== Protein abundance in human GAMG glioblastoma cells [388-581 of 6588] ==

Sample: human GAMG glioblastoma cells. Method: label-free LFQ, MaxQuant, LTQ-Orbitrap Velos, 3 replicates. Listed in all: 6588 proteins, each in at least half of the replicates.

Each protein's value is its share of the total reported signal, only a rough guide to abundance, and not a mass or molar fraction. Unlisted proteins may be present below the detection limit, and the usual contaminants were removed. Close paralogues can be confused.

{"rank": 388, "symbol": "QARS1", "name": "Glutamine--tRNA ligase", "share (%)": 0.055}
{"rank": 389, "symbol": "GOT2", "name": "Aspartate aminotransferase, mitochondrial", "share (%)": 0.055}
{"rank": 390, "symbol": "THOC6", "name": "THO complex subunit 6", "share (%)": 0.055}
{"rank": 391, "symbol": "TPD52L2", "name": "Tumor protein D54", "share (%)": 0.054}
{"rank": 392, "symbol": "CTSD", "name": "Cathepsin D", "share (%)": 0.054}
{"rank": 393, "symbol": "UGGT1", "name": "UDP-glucose:glycoprotein glucosyltransferase 1", "share (%)": 0.054}
{"rank": 394, "symbol": "PDCD6", "name": "Programmed cell death protein 6", "share (%)": 0.054}
{"rank": 395, "symbol": "RPS18", "name": "Small ribosomal subunit protein uS13", "share (%)": 0.054}
{"rank": 396, "symbol": "IARS1", "name": "Isoleucine--tRNA ligase, cytoplasmic", "share (%)": 0.054}
{"rank": 397, "symbol": "LASP1", "name": "LIM and SH3 domain protein 1", "share (%)": 0.054}
{"rank": 398, "symbol": "H3C15/H3-4/H3-5", "name": "Histone H3.2", "share (%)": 0.054}
{"rank": 399, "symbol": "ATOX1", "name": "Copper transport protein ATOX1", "share (%)": 0.054}
{"rank": 400, "symbol": "CBX3", "name": "Chromobox protein homolog 3", "share (%)": 0.054}
{"rank": 401, "symbol": "B3KWT6", "name": "cDNA FLJ43800 fis, clone TESTI4000349, highly similar to E3 ubiquitin-protein ligase HECTD1", "share (%)": 0.054}
{"rank": 402, "symbol": "EPB41L3", "name": "Band 4.1-like protein 3", "share (%)": 0.053}
{"rank": 403, "symbol": "DCTN1", "name": "Dynactin subunit 1", "share (%)": 0.053}
{"rank": 404, "symbol": "ALYREF", "name": "THO complex subunit 4", "share (%)": 0.053}
{"rank": 405, "symbol": "CYB5R3", "name": "NADH-cytochrome b5 reductase 3", "share (%)": 0.053}
{"rank": 406, "symbol": "SF3B2", "name": "Splicing factor 3B subunit 2", "share (%)": 0.053}
{"rank": 407, "symbol": "GRHPR", "name": "Glyoxylate reductase/hydroxypyruvate reductase", "share (%)": 0.053}
{"rank": 408, "symbol": "TPM1", "name": "Tropomyosin alpha-1 chain", "share (%)": 0.053}
{"rank": 409, "symbol": "OXCT1", "name": "Succinyl-CoA:3-ketoacid coenzyme A transferase 1, mitochondrial", "share (%)": 0.053}
{"rank": 410, "symbol": "AK2", "name": "Adenylate kinase 2, mitochondrial", "share (%)": 0.053}
{"rank": 411, "symbol": "PGM2", "name": "Phosphopentomutase", "share (%)": 0.052}
{"rank": 412, "symbol": "RBM12", "name": "RNA-binding protein 12", "share (%)": 0.052}
{"rank": 413, "symbol": "KTN1", "name": "Kinectin", "share (%)": 0.052}
{"rank": 414, "symbol": "PSMA5", "name": "Proteasome subunit alpha type-5", "share (%)": 0.052}
{"rank": 415, "symbol": "PUF60", "name": "Poly(U)-binding-splicing factor PUF60", "share (%)": 0.052}
{"rank": 416, "symbol": "COPB1", "name": "Coatomer subunit beta", "share (%)": 0.052}
{"rank": 417, "symbol": "ARPC1B", "name": "Actin-related protein 2/3 complex subunit 1B", "share (%)": 0.052}
{"rank": 418, "symbol": "NSUN2", "name": "RNA cytosine C(5)-methyltransferase NSUN2", "share (%)": 0.052}
{"rank": 419, "symbol": "PCMT1", "name": "Protein-L-isoaspartate(D-aspartate) O-methyltransferase", "share (%)": 0.052}
{"rank": 420, "symbol": "RPS17", "name": "Small ribosomal subunit protein eS17", "share (%)": 0.052}
{"rank": 421, "symbol": "CTSA", "name": "Lysosomal protective protein", "share (%)": 0.052}
{"rank": 422, "symbol": "PCYOX1", "name": "Prenylcysteine oxidase 1", "share (%)": 0.052}
{"rank": 423, "symbol": "EPHX1", "name": "Epoxide hydrolase 1", "share (%)": 0.051}
{"rank": 424, "symbol": "TMEM43", "name": "Transmembrane protein 43", "share (%)": 0.051}
{"rank": 425, "symbol": "TRIO", "name": "Triple functional domain protein", "share (%)": 0.051}
{"rank": 426, "symbol": "RPS12", "name": "Small ribosomal subunit protein eS12", "share (%)": 0.051}
{"rank": 427, "symbol": "PSME2", "name": "Proteasome activator complex subunit 2", "share (%)": 0.051}
{"rank": 428, "symbol": "CORO1C", "name": "Coronin-1C", "share (%)": 0.051}
{"rank": 429, "symbol": "ACTR1A", "name": "Alpha-centractin", "share (%)": 0.051}
{"rank": 430, "symbol": "CAVIN1", "name": "Caveolae-associated protein 1", "share (%)": 0.051}
{"rank": 431, "symbol": "IGF2R", "name": "Cation-independent mannose-6-phosphate receptor", "share (%)": 0.051}
{"rank": 432, "symbol": "UBR4", "name": "E3 ubiquitin-protein ligase UBR4", "share (%)": 0.051}
{"rank": 433, "symbol": "SEC23B", "name": "Protein transport protein Sec23B", "share (%)": 0.051}
{"rank": 434, "symbol": "SERBP1", "name": "SERPINE1 mRNA-binding protein 1", "share (%)": 0.051}
{"rank": 435, "symbol": "RPL27A", "name": "Large ribosomal subunit protein uL15", "share (%)": 0.05}
{"rank": 436, "symbol": "G3BP1", "name": "Ras GTPase-activating protein-binding protein 1", "share (%)": 0.05}
{"rank": 437, "symbol": "RAB10", "name": "Ras-related protein Rab-10", "share (%)": 0.05}
{"rank": 438, "symbol": "MAPRE1", "name": "Microtubule-associated protein RP/EB family member 1", "share (%)": 0.05}
{"rank": 439, "symbol": "COPG1", "name": "Coatomer subunit gamma-1", "share (%)": 0.05}
{"rank": 440, "symbol": "ASNS", "name": "Asparagine synthetase [glutamine-hydrolyzing]", "share (%)": 0.05}
{"rank": 441, "symbol": "NARS1", "name": "Asparagine--tRNA ligase, cytoplasmic", "share (%)": 0.05}
{"rank": 442, "symbol": "HDGF", "name": "Hepatoma-derived growth factor", "share (%)": 0.05}
{"rank": 443, "symbol": "DBI", "name": "Acyl-CoA-binding protein", "share (%)": 0.05}
{"rank": 444, "symbol": "PSMA1", "name": "Proteasome subunit alpha type-1", "share (%)": 0.05}
{"rank": 445, "symbol": "ENO2", "name": "Gamma-enolase", "share (%)": 0.05}
{"rank": 446, "symbol": "DHCR24", "name": "Delta(24)-sterol reductase", "share (%)": 0.05}
{"rank": 447, "symbol": "ACACA", "name": "Acetyl-CoA carboxylase 1", "share (%)": 0.049}
{"rank": 448, "symbol": "IMMT", "name": "MICOS complex subunit MIC60", "share (%)": 0.049}
{"rank": 449, "symbol": "ERAP1", "name": "Endoplasmic reticulum aminopeptidase 1", "share (%)": 0.049}
{"rank": 450, "symbol": "AGPS", "name": "Alkyldihydroxyacetonephosphate synthase, peroxisomal", "share (%)": 0.049}
{"rank": 451, "symbol": "EIF3F", "name": "Eukaryotic translation initiation factor 3 subunit F", "share (%)": 0.049}
{"rank": 452, "symbol": "LARS1", "name": "Leucine--tRNA ligase, cytoplasmic", "share (%)": 0.049}
{"rank": 453, "symbol": "PSMC3", "name": "26S proteasome regulatory subunit 6A", "share (%)": 0.049}
{"rank": 454, "symbol": "LMAN2", "name": "Vesicular integral-membrane protein VIP36", "share (%)": 0.049}
{"rank": 455, "symbol": "HPRT1", "name": "Hypoxanthine-guanine phosphoribosyltransferase", "share (%)": 0.049}
{"rank": 456, "symbol": "SURF4", "name": "Surfeit locus protein 4", "share (%)": 0.049}
{"rank": 457, "symbol": "PDLIM1", "name": "PDZ and LIM domain protein 1", "share (%)": 0.049}
{"rank": 458, "symbol": "CNDP2", "name": "Cytosolic non-specific dipeptidase", "share (%)": 0.048}
{"rank": 459, "symbol": "PSMD12", "name": "26S proteasome non-ATPase regulatory subunit 12", "share (%)": 0.048}
{"rank": 460, "symbol": "MCTS1", "name": "Malignant T-cell-amplified sequence 1", "share (%)": 0.048}
{"rank": 461, "symbol": "TBCA", "name": "Tubulin-specific chaperone A", "share (%)": 0.048}
{"rank": 462, "symbol": "CORO1B", "name": "Coronin-1B", "share (%)": 0.048}
{"rank": 463, "symbol": "GOT1", "name": "Aspartate aminotransferase, cytoplasmic", "share (%)": 0.048}
{"rank": 464, "symbol": "AHCY", "name": "Adenosylhomocysteinase", "share (%)": 0.048}
{"rank": 465, "symbol": "CDC37", "name": "Hsp90 co-chaperone Cdc37", "share (%)": 0.048}
{"rank": 466, "symbol": "LAMP2", "name": "Lysosome-associated membrane glycoprotein 2", "share (%)": 0.048}
{"rank": 467, "symbol": "EEA1", "name": "Early endosome antigen 1", "share (%)": 0.048}
{"rank": 468, "symbol": "CBR1", "name": "Carbonyl reductase [NADPH] 1", "share (%)": 0.048}
{"rank": 469, "symbol": "PSMA4", "name": "Proteasome subunit alpha type-4", "share (%)": 0.048}
{"rank": 470, "symbol": "HSD17B4", "name": "Peroxisomal multifunctional enzyme type 2", "share (%)": 0.048}
{"rank": 471, "symbol": "OTUB1", "name": "Ubiquitin thioesterase OTUB1", "share (%)": 0.048}
{"rank": 472, "symbol": "PCBP1", "name": "Poly(rC)-binding protein 1", "share (%)": 0.048}
{"rank": 473, "symbol": "CARS1", "name": "Cysteine--tRNA ligase, cytoplasmic", "share (%)": 0.048}
{"rank": 474, "symbol": "SOD1", "name": "Superoxide dismutase [Cu-Zn]", "share (%)": 0.048}
{"rank": 475, "symbol": "NEXN", "name": "Nexilin", "share (%)": 0.048}
{"rank": 476, "symbol": "GLRX3", "name": "Glutaredoxin-3", "share (%)": 0.047}
{"rank": 477, "symbol": "ALDH7A1", "name": "Alpha-aminoadipic semialdehyde dehydrogenase", "share (%)": 0.047}
{"rank": 478, "symbol": "DHX9", "name": "ATP-dependent RNA helicase A", "share (%)": 0.047}
{"rank": 479, "symbol": "EIF3L", "name": "Eukaryotic translation initiation factor 3 subunit L", "share (%)": 0.047}
{"rank": 480, "symbol": "KPNA4", "name": "Importin subunit alpha-3", "share (%)": 0.047}
{"rank": 481, "symbol": "ALDH1A3", "name": "Retinaldehyde dehydrogenase 3", "share (%)": 0.047}
{"rank": 482, "symbol": "UQCRC1", "name": "Cytochrome b-c1 complex subunit 1, mitochondrial", "share (%)": 0.047}
{"rank": 483, "symbol": "OGDH", "name": "2-oxoglutarate dehydrogenase complex component E1", "share (%)": 0.047}
{"rank": 484, "symbol": "CAPNS1", "name": "Calpain small subunit 1", "share (%)": 0.047}
{"rank": 485, "symbol": "PSMC6", "name": "26S proteasome regulatory subunit 10B", "share (%)": 0.046}
{"rank": 486, "symbol": "EIF1", "name": "Eukaryotic translation initiation factor 1", "share (%)": 0.046}
{"rank": 487, "symbol": "ESD", "name": "S-formylglutathione hydrolase", "share (%)": 0.046}
{"rank": 488, "symbol": "BSG", "name": "Basigin", "share (%)": 0.046}
{"rank": 489, "symbol": "BLVRB", "name": "Flavin reductase (NADPH)", "share (%)": 0.046}
{"rank": 490, "symbol": "GNAO1", "name": "Guanine nucleotide-binding protein G(o) subunit alpha", "share (%)": 0.046}
{"rank": 491, "symbol": "EHD4", "name": "EH domain-containing protein 4", "share (%)": 0.046}
{"rank": 492, "symbol": "SAR1A", "name": "Small COPII coat GTPase SAR1A", "share (%)": 0.046}
{"rank": 493, "symbol": "BLVRA", "name": "Biliverdin reductase A", "share (%)": 0.046}
{"rank": 494, "symbol": "RPL19", "name": "Large ribosomal subunit protein eL19", "share (%)": 0.046}
{"rank": 495, "symbol": "GOLGA3", "name": "Golgin subfamily A member 3", "share (%)": 0.046}
{"rank": 496, "symbol": "CKAP5", "name": "Cytoskeleton-associated protein 5", "share (%)": 0.046}
{"rank": 497, "symbol": "PPP1R12A", "name": "Protein phosphatase 1 regulatory subunit 12A", "share (%)": 0.046}
{"rank": 498, "symbol": "SERPINB6", "name": "Serpin B6", "share (%)": 0.046}
{"rank": 499, "symbol": "RPL7A", "name": "Large ribosomal subunit protein eL8", "share (%)": 0.046}
{"rank": 500, "symbol": "EIF4A3", "name": "Eukaryotic initiation factor 4A-III", "share (%)": 0.046}
{"rank": 501, "symbol": "TUBB2A", "name": "Tubulin beta-2A chain", "share (%)": 0.046}
{"rank": 502, "symbol": "PLIN3", "name": "Perilipin-3", "share (%)": 0.046}
{"rank": 503, "symbol": "THRAP3", "name": "Thyroid hormone receptor-associated protein 3", "share (%)": 0.046}
{"rank": 504, "symbol": "UBA3", "name": "NEDD8-activating enzyme E1 catalytic subunit", "share (%)": 0.045}
{"rank": 505, "symbol": "ATP5PB", "name": "ATP synthase peripheral stalk subunit b, mitochondrial", "share (%)": 0.045}
{"rank": 506, "symbol": "EIF3I", "name": "Eukaryotic translation initiation factor 3 subunit I", "share (%)": 0.045}
{"rank": 507, "symbol": "ATP2B4", "name": "Plasma membrane calcium-transporting ATPase 4", "share (%)": 0.045}
{"rank": 508, "symbol": "SLC25A13", "name": "Electrogenic aspartate/glutamate antiporter SLC25A13, mitochondrial", "share (%)": 0.045}
{"rank": 509, "symbol": "PGLS", "name": "6-phosphogluconolactonase", "share (%)": 0.045}
{"rank": 510, "symbol": "PSMC4", "name": "26S proteasome regulatory subunit 6B", "share (%)": 0.045}
{"rank": 511, "symbol": "LMAN1", "name": "Protein ERGIC-53", "share (%)": 0.044}
{"rank": 512, "symbol": "NQO1", "name": "NAD(P)H dehydrogenase [quinone] 1", "share (%)": 0.044}
{"rank": 513, "symbol": "CSNK2A1/CSNK2A3", "name": "Casein kinase II subunit alpha", "share (%)": 0.044}
{"rank": 514, "symbol": "TRIM28", "name": "Transcription intermediary factor 1-beta", "share (%)": 0.044}
{"rank": 515, "symbol": "GALE", "name": "UDP-glucose 4-epimerase", "share (%)": 0.044}
{"rank": 516, "symbol": "HK2", "name": "Hexokinase-2", "share (%)": 0.044}
{"rank": 517, "symbol": "KIF5B", "name": "Kinesin-1 heavy chain", "share (%)": 0.044}
{"rank": 518, "symbol": "SLC25A24", "name": "Mitochondrial adenyl nucleotide antiporter SLC25A24", "share (%)": 0.044}
{"rank": 519, "symbol": "TPR", "name": "Nucleoprotein TPR", "share (%)": 0.044}
{"rank": 520, "symbol": "LGALS3BP", "name": "Galectin-3-binding protein", "share (%)": 0.044}
{"rank": 521, "symbol": "SRI", "name": "Sorcin", "share (%)": 0.044}
{"rank": 522, "symbol": "MC1R", "name": "Melanocyte-stimulating hormone receptor", "share (%)": 0.044}
{"rank": 523, "symbol": "SEC31A", "name": "Protein transport protein Sec31A", "share (%)": 0.044}
{"rank": 524, "symbol": "SHMT2", "name": "Serine hydroxymethyltransferase, mitochondrial", "share (%)": 0.044}
{"rank": 525, "symbol": "CLTA", "name": "Clathrin light chain A", "share (%)": 0.044}
{"rank": 526, "symbol": "PDLIM4", "name": "PDZ and LIM domain protein 4", "share (%)": 0.044}
{"rank": 527, "symbol": "MYO6", "name": "Unconventional myosin-VI", "share (%)": 0.044}
{"rank": 528, "symbol": "CD9", "name": "CD9 antigen", "share (%)": 0.044}
{"rank": 529, "symbol": "CD44", "name": "CD44 antigen", "share (%)": 0.043}
{"rank": 530, "symbol": "SCARB2", "name": "Lysosome membrane protein 2", "share (%)": 0.043}
{"rank": 531, "symbol": "PTGES2", "name": "Prostaglandin E synthase 2", "share (%)": 0.043}
{"rank": 532, "symbol": "YWHAH", "name": "14-3-3 protein eta", "share (%)": 0.043}
{"rank": 533, "symbol": "GALNT2", "name": "Polypeptide N-acetylgalactosaminyltransferase 2", "share (%)": 0.043}
{"rank": 534, "symbol": "BCAP31", "name": "B-cell receptor-associated protein 31", "share (%)": 0.043}
{"rank": 535, "symbol": "NSFL1C", "name": "NSFL1 cofactor p47", "share (%)": 0.043}
{"rank": 536, "symbol": "FEN1", "name": "Flap endonuclease 1", "share (%)": 0.043}
{"rank": 537, "symbol": "RBMX", "name": "RNA-binding motif protein, X chromosome", "share (%)": 0.043}
{"rank": 538, "symbol": "GOLGB1", "name": "Golgin subfamily B member 1", "share (%)": 0.043}
{"rank": 539, "symbol": "IDH1", "name": "Isocitrate dehydrogenase [NADP] cytoplasmic", "share (%)": 0.043}
{"rank": 540, "symbol": "TXNL1", "name": "Thioredoxin-like protein 1", "share (%)": 0.043}
{"rank": 541, "symbol": "MTCH2", "name": "Mitochondrial carrier homolog 2", "share (%)": 0.043}
{"rank": 542, "symbol": "PREP", "name": "Prolyl endopeptidase", "share (%)": 0.043}
{"rank": 543, "symbol": "ERLIN2", "name": "Erlin-2", "share (%)": 0.043}
{"rank": 544, "symbol": "STAT3", "name": "Signal transducer and activator of transcription 3", "share (%)": 0.043}
{"rank": 545, "symbol": "NAP1L1", "name": "Nucleosome assembly protein 1-like 1", "share (%)": 0.043}
{"rank": 546, "symbol": "RPL9", "name": "Large ribosomal subunit protein uL6", "share (%)": 0.043}
{"rank": 547, "symbol": "IPO7", "name": "Importin-7", "share (%)": 0.042}
{"rank": 548, "symbol": "PDLIM7", "name": "PDZ and LIM domain protein 7", "share (%)": 0.042}
{"rank": 549, "symbol": "PDCD6IP", "name": "Programmed cell death 6-interacting protein", "share (%)": 0.042}
{"rank": 550, "symbol": "ABCD3", "name": "ATP-binding cassette sub-family D member 3", "share (%)": 0.042}
{"rank": 551, "symbol": "LAMB1", "name": "Laminin subunit beta-1", "share (%)": 0.042}
{"rank": 552, "symbol": "PRDX4", "name": "Peroxiredoxin-4", "share (%)": 0.042}
{"rank": 553, "symbol": "EIF3J", "name": "Eukaryotic translation initiation factor 3 subunit J", "share (%)": 0.042}
{"rank": 554, "symbol": "CTSB", "name": "Cathepsin B", "share (%)": 0.042}
{"rank": 555, "symbol": "RAB5C", "name": "Ras-related protein Rab-5C", "share (%)": 0.042}
{"rank": 556, "symbol": "PCNA", "name": "Proliferating cell nuclear antigen", "share (%)": 0.042}
{"rank": 557, "symbol": "HNRNPUL1", "name": "Heterogeneous nuclear ribonucleoprotein U-like protein 1", "share (%)": 0.042}
{"rank": 558, "symbol": "PSMC5", "name": "26S proteasome regulatory subunit 8", "share (%)": 0.042}
{"rank": 559, "symbol": "GTF2I", "name": "General transcription factor II-I", "share (%)": 0.042}
{"rank": 560, "symbol": "NASP", "name": "Nuclear autoantigenic sperm protein", "share (%)": 0.042}
{"rank": 561, "symbol": "RUVBL2", "name": "RuvB-like 2", "share (%)": 0.042}
{"rank": 562, "symbol": "FAM114A1", "name": "Protein NOXP20", "share (%)": 0.042}
{"rank": 563, "symbol": "YWHAG", "name": "14-3-3 protein gamma", "share (%)": 0.042}
{"rank": 564, "symbol": "ITPA", "name": "Inosine triphosphate pyrophosphatase", "share (%)": 0.042}
{"rank": 565, "symbol": "GMPS", "name": "GMP synthase [glutamine-hydrolyzing]", "share (%)": 0.042}
{"rank": 566, "symbol": "SLC25A5", "name": "ADP/ATP translocase 2", "share (%)": 0.041}
{"rank": 567, "symbol": "HNRNPD", "name": "Heterogeneous nuclear ribonucleoprotein D0", "share (%)": 0.041}
{"rank": 568, "symbol": "CMPK1", "name": "UMP-CMP kinase", "share (%)": 0.041}
{"rank": 569, "symbol": "PRMT1", "name": "Protein arginine N-methyltransferase 1", "share (%)": 0.041}
{"rank": 570, "symbol": "PSAP", "name": "Prosaposin", "share (%)": 0.041}
{"rank": 571, "symbol": "ARCN1", "name": "Coatomer subunit delta", "share (%)": 0.041}
{"rank": 572, "symbol": "ELOB", "name": "Elongin-B", "share (%)": 0.041}
{"rank": 573, "symbol": "AKR7A2", "name": "Aflatoxin B1 aldehyde reductase member 2", "share (%)": 0.041}
{"rank": 574, "symbol": "ST13/ST13P5/ST13P4", "name": "Hsc70-interacting protein", "share (%)": 0.041}
{"rank": 575, "symbol": "ATP6V1A", "name": "V-type proton ATPase catalytic subunit A", "share (%)": 0.041}
{"rank": 576, "symbol": "AKR1A1", "name": "Aldo-keto reductase family 1 member A1", "share (%)": 0.04}
{"rank": 577, "symbol": "DNM1L", "name": "Dynamin-1-like protein", "share (%)": 0.04}
{"rank": 578, "symbol": "HDAC1", "name": "Histone deacetylase 1", "share (%)": 0.04}
{"rank": 579, "symbol": "TGM2", "name": "Protein-glutamine gamma-glutamyltransferase 2", "share (%)": 0.04}
{"rank": 580, "symbol": "SSR4", "name": "Translocon-associated protein subunit delta", "share (%)": 0.04}
{"rank": 581, "symbol": "LMNB2", "name": "Lamin-B2", "share (%)": 0.04}